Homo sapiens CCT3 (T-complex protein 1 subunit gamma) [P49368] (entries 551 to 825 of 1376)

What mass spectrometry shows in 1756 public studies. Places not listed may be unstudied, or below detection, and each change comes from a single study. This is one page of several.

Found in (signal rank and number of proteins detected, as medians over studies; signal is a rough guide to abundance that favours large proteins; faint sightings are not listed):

* paraganglioma: #210 of 3500 (1 study)
* KURAMOCHI cells: #260 of 5100 (1 study)
* frontal lobe: #200 of 3000 (1 study)
* NCM460 cells: #130 of 1300 (1 study)
* dermal fibroblasts: #270 of 5300 (10 studies, middle half 200 to 420)
* granulosa cells: #230 of 4000 (4 studies, 190 to 290)
* OCI-AML3 cells: #240 of 4300 (3 studies, 94 to 1400)
* colorectal adenoma: #260 of 5200 (2 studies, 210 to 320)
* CD8+ T cell clones: #200 of 2800 (1 study)
* monocytes: #200 of 2900 (4 studies, 180 to 560)
* SK-OV-3 cells: #230 of 3900 (5 studies, 160 to 420)
* leukemic stem/progenitor cells: #330 of 7800 (1 study)
* blastocyst: #280 of 5800 (1 study)
* ACH-3P cells: #190 of 2600 (1 study)
* thymus: #210 of 3100 (1 study)
* iPSC-derived midbrain progenitor cells: #300 of 6700 (1 study)
* MEG-01 cells: #320 of 7300 (2 studies, 220 to 420)
* valve interstitial cells: #330 of 7600 (1 study)
* anterior lens capsule: #280 of 5500 (1 study)
* SGBS preadipocytes: #190 of 2600 (1 study)
* iPSC-derived midbrain dopaminergic neurons: #310 of 6800 (2 studies, 200 to 430)
* retina: #240 of 4100 (2 studies, 140 to 350)
* skeletal muscle myotubes: #220 of 3400 (2 studies, 69 to 380)
* myotubes: #190 of 2500 (3 studies, 110 to 420)
* hippocampus: #250 of 4100 (4 studies, 220 to 410)
* H441 cells: #330 of 7600 (3 studies, 330 to 540)
* pancreatic β-like cell spheroids: #190 of 2400 (1 study)
* glioblastoma: #220 of 3400 (8 studies, middle half 160 to 310)
* KCNR cells: #360 of 8700 (1 study)
* KGN cells: #250 of 4100 (3 studies, 220 to 340)
* intrahepatic cholangiocarcinoma cell lines: #200 of 2700 (1 study)
* prostate tumor xenograft: #150 of 1500 (1 study)
* Capan-2 cells: #190 of 2400 (3 studies, 190 to 230)
* pelvis: #290 of 5400 (1 study)
* pleura: #300 of 5500 (1 study)
* HBLAK cells: #200 of 2400 (1 study)
* CD8+ T cells: #200 of 2400 (4 studies, 140 to 430)
* bone marrow mesenchymal progenitor cells: #240 of 3500 (1 study)
* iPSC-derived cardiomyocytes: #270 of 4600 (8 studies, middle half 210 to 300)
* ascending colon: #190 of 2300 (1 study)
* T cells: #250 of 3700 (7 studies, 32 to 470)
* skin organoid epidermis: #340 of 7100 (1 study)
* peripheral blood AML blasts: #300 of 5500 (1 study)
* Merkel cell carcinoma xenograft tumor (Homo sapiens with Mus musculus): #420 of 11000 (1 study)
* HFF-1 cells (Homo sapiens with Monkeypox virus): #220 of 3000 (1 study)
* CD4+ CAR-T cells: #290 of 5100 (1 study)
* OVCAR-3 cells: #350 of 7300 (3 studies, 250 to 740)
* pancreatic islets: #280 of 4700 (3 studies, 200 to 350)
* 3D bone model: #240 of 3300 (1 study)
* microglia: #350 of 7200 (1 study)
* epidermis of skin equivalent: #250 of 3700 (1 study)
* exocrine pancreas: #320 of 5800 (2 studies, 310 to 320)
* brain organoids (Homo sapiens with Oropouche virus): #300 of 5200 (1 study)
* pelvis bone marrow: #310 of 5500 (1 study)
* iPSC-derived macrophages: #280 of 4500 (4 studies, 200 to 350)
* prostate cancer cells: #280 of 4500 (4 studies, 120 to 870)
* 451Lu cells: #260 of 4000 (1 study)
* TIG-3 cells: #340 of 6700 (1 study)
* synovial membrane: #350 of 7000 (1 study)
* liver metastasis: #360 of 7000 (1 study)
* transplanted colon organoids: #290 of 4700 (1 study)
* NLF cells: #260 of 3600 (1 study)
* fibroblasts (Homo sapiens with Human betaherpesvirus 5): #360 of 6900 (1 study)
* BE(2)-C cells: #320 of 5400 (2 studies, 220 to 430)
* lung microvascular endothelial cells: #300 of 4600 (1 study)
* mesangial cells: #360 of 6800 (1 study)
* choroid plexus organoids: #350 of 6300 (1 study)
* pancreatic cancer cell lines: #260 of 3500 (1 study)
* CFPAC-1 cells: #210 of 2200 (2 studies, 200 to 220)
* brain: #300 of 4500 (4 studies, 210 to 480)
* blood: #140 of 950 (3 studies, 77 to 300)
* maternal-fetal contact region: #160 of 1200 (1 study)
* CaOV3 cells: #320 of 5000 (1 study)
* SNU-475 cells: #140 of 1000 (1 study)
* H1975 cells: #250 of 3000 (1 study)
* endometrial stromal cells: #160 of 1300 (1 study)
* epidermal keratinocytes: #250 of 2900 (3 studies, 87 to 300)
* lung tumor: #310 of 4700 (5 studies, 150 to 460)
* cardiac fibroblasts: #260 of 3200 (2 studies, 140 to 370)
* right atrium: #330 of 5200 (2 studies, 270 to 390)
* NCI-H292 cells: #210 of 2000 (1 study)
* glioblastoma tumor: #260 of 3100 (1 study)
* cultured adipocytes: #360 of 6000 (1 study)
* vertebra: #350 of 5700 (1 study)
* honeycomb cyst airway: #270 of 3500 (1 study)
* LX-2 cells: #390 of 7300 (2 studies, 380 to 400)
* placental villi (Homo sapiens with Zika virus): #260 of 3200 (1 study)
* iPSC-derived cardioids: #310 of 4600 (1 study)
* Tig120 fibroblasts: #270 of 3500 (1 study)
* cerebral cortex: #320 of 4600 (6 studies, 150 to 370)
* colon: #310 of 4300 (9 studies, middle half 260 to 460)
* small airway: #240 of 2600 (1 study)
* adrenal medulla: #240 of 2400 (1 study)
* HCT-15 cells: #370 of 5900 (2 studies, 95 to 640)
* BEAS-2B cells: #240 of 2500 (3 studies, 190 to 610)
* adipose tissue mast cells: #260 of 3000 (1 study)
* umbilical cord blood: #220 of 2200 (1 study)
* HMC3 cells: #430 of 8100 (2 studies, 54 to 810)
* lung airway cells: #190 of 1500 (1 study)
* proximal tubular epithelial cells: #390 of 6400 (1 study)
* pancreatic ductal adenocarcinoma xenograft (Homo sapiens with Mus musculus): #260 of 2800 (1 study)
* intestinal organoid monolayers (Homo sapiens with microbial community): #390 of 6300 (1 study)
* alveolar type 2 epithelial cells: #250 of 2600 (1 study)
* bone marrow: #300 of 3800 (2 studies, 120 to 490)
* metastatic pancreatic ductal adenocarcinoma tumor: #410 of 7000 (1 study)
* embryo: #170 of 1200 (1 study)
* platelets: #280 of 3100 (7 studies, 120 to 470)
* blood platelets: #220 of 1900 (3 studies, 97 to 370)
* epidermis: #230 of 2100 (4 studies, 140 to 310)
* intervertebral disc: #190 of 1400 (1 study)
* H292 cells: #200 of 1700 (1 study)
* cerebellum: #310 of 3700 (5 studies, 190 to 470)
* ReN-derived astrocytes: #240 of 2300 (1 study)
* lateral ganglionic eminence: #140 of 770 (1 study)
* NUGC-4 cells: #240 of 2300 (1 study)
* iris: #270 of 2800 (1 study)
* adipose-derived stem cells: #280 of 3100 (1 study)
* HK-2 cells: #350 of 4600 (2 studies, 280 to 410)
* intervertebral disc (Homo sapiens with Mycobacterium tuberculosis): #190 of 1400 (1 study)
* temporal cortex: #360 of 4800 (2 studies, 350 to 370)
* LGG275 astrocytoma cells: #380 of 5300 (1 study)
* SEM cells: #470 of 8100 (1 study)
* LN-18 cells: #250 of 2300 (1 study)
* HFF cells infected with parasites (Toxoplasma gondii with Homo sapiens): #330 of 4000 (1 study)
* cardiac organoids: #380 of 5200 (2 studies, 210 to 540)
* menstrual blood-derived mesenchymal stem cells: #190 of 1300 (1 study)
* red blood cells: #120 of 520 (8 studies, middle half 100 to 130)
* cerebellar white matter: #160 of 890 (1 study)
* jejunal mucosa: #420 of 6400 (1 study)
* diffuse intrinsic pontine glioma cells: #270 of 2600 (1 study)
* foreskin fibroblasts: #290 of 3000 (3 studies, 150 to 360)
* SNU-387 cells: #420 of 6300 (2 studies, 280 to 560)
* placental villi: #300 of 3200 (1 study)
* adipocytes: #320 of 3700 (2 studies, 90 to 560)
* pancreatic tumor: #380 of 5100 (4 studies, 250 to 440)
* exocrine pancreas parenchyma: #270 of 2500 (1 study)
* monocyte-derived macrophages: #340 of 3900 (10 studies, middle half 230 to 570)
* skeletal muscle organoids: #160 of 920 (1 study)
* teratoma: #320 of 3400 (1 study)
* T24 cells: #300 of 3000 (3 studies, 88 to 700)
* skin mast cells: #300 of 2900 (1 study)
* HCA2 fibroblasts: #240 of 2000 (1 study)
* skin tumor: #440 of 6500 (1 study)
* carotid artery: #260 of 2200 (1 study)
* bone marrow mesenchymal stromal cells: #390 of 4800 (2 studies, 220 to 560)
* MDA-MB-435 cells: #250 of 2000 (1 study)
* striatum: #160 of 840 (1 study)
* PANC-1 and stellate cell co-culture: #270 of 2200 (1 study)
* skin-derived mast cells: #360 of 4100 (1 study)
* ileum: #340 of 3500 (1 study)
* subplate: #170 of 830 (1 study)
* frontal cortex: #350 of 3500 (6 studies, 240 to 770)
* oral squamous cell carcinoma: #400 of 4600 (1 study)
* 3D intestinal model: #190 of 1100 (1 study)
* OCI-AML2 cells: #430 of 5200 (2 studies, 100 to 750)
* skull bone marrow: #390 of 4300 (1 study)
* middle temporal gyrus: #340 of 3200 (1 study)
* dorsal subventricular zone: #170 of 770 (1 study)
* iPSC-derived neural stem cells: #230 of 1500 (1 study)
* brown adipocytes: #330 of 3100 (1 study)
* sensorimotor cortex: #340 of 3200 (1 study)
* breast lobules: #180 of 900 (1 study)
* HSC-6 cells: #350 of 3200 (1 study)
* vertebra bone marrow: #450 of 5400 (1 study)
* skull: #400 of 4200 (2 studies, 360 to 430)
* meninges: #320 of 2800 (2 studies, 130 to 510)
* nasal mucosa: #300 of 2400 (2 studies, 280 to 330)
* pancreas: #370 of 3600 (6 studies, 280 to 460)
* naive B cells: #360 of 3300 (2 studies, 210 to 500)
* SCC61 cells: #360 of 3300 (1 study)
* left atrium: #450 of 5300 (1 study)
* adrenal gland: #500 of 6300 (3 studies, 240 to 560)
* induced hepatocytes: #480 of 5900 (1 study)
* medial ganglionic eminence: #180 of 760 (1 study)
* thoracic aorta: #530 of 6800 (1 study)
* kidney organoids: #400 of 3800 (2 studies, 280 to 510)
* gastric tumor tissue immune cells: #260 of 1600 (1 study)
* low-grade serous ovarian cancer cells: #380 of 3400 (1 study)
* skin: #360 of 3200 (12 studies, middle half 290 to 470)
* epithelial cells: #350 of 2900 (1 study)
* colon mucosa: #400 of 3700 (4 studies, 260 to 430)
* tumor-associated macrophages: #440 of 4700 (2 studies, 210 to 680)
* olfactory bulb: #360 of 3000 (2 studies, 260 to 460)
* CHP-212 cells: #290 of 1900 (1 study)
* intermediate monocytes: #420 of 4100 (1 study)
* SCC-25 cells: #380 of 3300 (1 study)
* infected red blood cells (Plasmodium falciparum with Homo sapiens): #290 of 1900 (1 study)
* thyroid gland: #420 of 4000 (3 studies, 300 to 480)
* MSTO-211H spheroids: #130 of 360 (1 study)
* urinary bladder: #260 of 1600 (1 study)
* lung adenocarcinoma cells: #500 of 5600 (3 studies, 220 to 1200)
* monocyte-derived dendritic cells: #310 of 2100 (1 study)
* CuFi-5 cells: #410 of 3700 (1 study)
* dorsolateral prefrontal cortex: #360 of 2800 (1 study)
* articular chondrocytes: #430 of 4000 (2 studies)
* motor cortex: #380 of 3000 (1 study)
* kidney cortex: #380 of 3100 (3 studies, 280 to 420)
* primary hepatocytes: #480 of 4900 (3 studies, 480 to 660)
* spinal cord: #200 of 820 (1 study)
* macrophages: #420 of 3600 (2 studies, 380 to 460)
* prefrontal cortex: #280 of 1600 (3 studies, 260 to 320)
* substantia nigra: #400 of 3200 (4 studies, 350 to 490)
* iPSC-derived neural stem cells (Homo sapiens with Dengue virus): #270 of 1500 (1 study)
* liver: #480 of 4700 (21 studies, middle half 400 to 570)
* cardiac microtissue: #410 of 3300 (1 study)
* head and neck squamous cell carcinoma tumor: #680 of 9200 (1 study)
* blood neutrophils: #420 of 3500 (10 studies, middle half 340 to 700)
* amygdala: #300 of 1700 (1 study)
* iPSC-derived neural stem cells (Homo sapiens with Zika virus): #280 of 1500 (1 study)
* LN-229 cells: #320 of 2000 (2 studies, 61 to 570)
* bone marrow plasma cells: #500 of 4900 (2 studies, 210 to 800)
* meningioma: #290 of 1600 (2 studies, 230 to 350)
* visceral adipose tissue: #340 of 2300 (3 studies, 320 to 840)
* thrombus: #310 of 1800 (2 studies, 240 to 370)
* 1411H cells: #330 of 2100 (1 study)
* RT-112 cells: #370 of 2600 (2 studies, 94 to 650)
* gastric tumor tissue: #280 of 1500 (1 study)
* parietal cortex: #450 of 3700 (1 study)
* jejunal enterocytes: #580 of 6200 (1 study)
* OMM2.3 cells: #420 of 3300 (1 study)
* Huh7 cells (Homo sapiens with Zika virus): #320 of 1800 (1 study)
* distal colon: #300 of 1600 (1 study)
* Huh7 cells (Homo sapiens with Poliovirus): #320 of 1800 (1 study)
* stem cell-derived islets: #510 of 4700 (1 study)
* colon submucosa/wall: #410 of 3000 (1 study)
* occipital artery: #490 of 4200 (1 study)
* proximal colon: #300 of 1600 (1 study)
* pancreatic stellate cells: #400 of 2800 (2 studies, 64 to 740)
* temporal artery: #490 of 4200 (1 study)
* dermis: #360 of 2300 (3 studies, 320 to 590)
* prostate: #390 of 2500 (4 studies, 300 to 540)
* white matter: #340 of 2000 (6 studies, 260 to 450)
* pancreatic tumor epithelium: #430 of 3200 (1 study)
* upper respiratory tract swabs (Homo sapiens with Severe acute respiratory syndrome coronavirus 2): #270 of 1200 (1 study)
* breast milk: #170 of 460 (1 study)
* endometrial organoids: #250 of 1100 (1 study)
* left ventricle: #550 of 5000 (5 studies, 400 to 820)
* occipital cortex: #480 of 3800 (1 study)
* glomeruli: #480 of 3800 (2 studies, 470 to 490)
* breast: #370 of 2300 (6 studies, 230 to 560)
* tubulointerstitium: #280 of 1300 (1 study)
* kidney: #430 of 3000 (9 studies, middle half 380 to 580)
* lung: #440 of 3100 (11 studies, middle half 280 to 520)
* esophagus: #420 of 2800 (6 studies, 150 to 860)
* high-grade glioma: #470 of 3500 (2 studies, 450 to 490)
* sonicate fluid: #350 of 1900 (2 studies, 290 to 400)
* temporal lobe: #490 of 3800 (1 study)
* chorionic villi: #270 of 1100 (2 studies, 50 to 500)
* ileal surface epithelium: #260 of 1100 (1 study)
* 3D intestinal model (Homo sapiens with Entamoeba histolytica): #280 of 1200 (1 study)
* ocular surface: #320 of 1600 (1 study)
* hepatic progenitor cells: #470 of 3400 (1 study)
* OV231 cells: #700 of 7200 (1 study)
* cartilage: #210 of 620 (1 study)
* EBC-1 cells: #580 of 5000 (2 studies, 540 to 630)
* OMM2.5 cells: #480 of 3400 (1 study)
* amniotic fluid cells: #440 of 2700 (1 study)
* brainstem: #530 of 4000 (1 study)
* esophageal epithelium: #420 of 2500 (1 study)
* glomerulus: #340 of 1600 (6 studies, 200 to 420)
* AML blasts: #650 of 5800 (2 studies, 200 to 1100)
* testicular peritubular cells: #440 of 2600 (2 studies, 270 to 600)
* pancreatic stroma: #390 of 2000 (1 study)
* K029A cells: #710 of 6600 (1 study)
* circulating osteoprogenitor cells: #470 of 2900 (1 study)
* uterine fluid: #430 of 2400 (1 study)
* stratum corneum: #530 of 3500 (1 study)
* terminal ileum: #350 of 1500 (1 study)
* medulla oblongata: #480 of 2900 (1 study)
* neutrophils: #490 of 3100 (4 studies, 390 to 520)
* mitral valve: #480 of 3000 (1 study)
* endometrium: #560 of 4000 (1 study)
* differentiated SH-SY5Y cells: #330 of 1300 (1 study)
* left atrial appendage: #420 of 2200 (1 study)
* epithelium overlying fibroblastic foci: #450 of 2500 (1 study)